## gig2e, Gig2-like protein DreE in Danio rerio

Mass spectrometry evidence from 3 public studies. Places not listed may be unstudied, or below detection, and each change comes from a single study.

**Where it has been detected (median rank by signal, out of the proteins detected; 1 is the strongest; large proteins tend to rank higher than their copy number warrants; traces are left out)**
PAC2 cells  #1800 of 6400 (1 study)
sperm  #2700 of 4700 (1 study)
liver  #3000 of 5200 (1 study)

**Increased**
day 14 (stationary phase) vs day 8 (exponential phase) [zebrafish PAC2 embryonic cell line cultured cells]: 1.6x (n=4)
day 28 (late stationary phase) vs day 4 (early exponential phase) [zebrafish PAC2 embryonic cell line cultured cells]: 1.6x (n=3)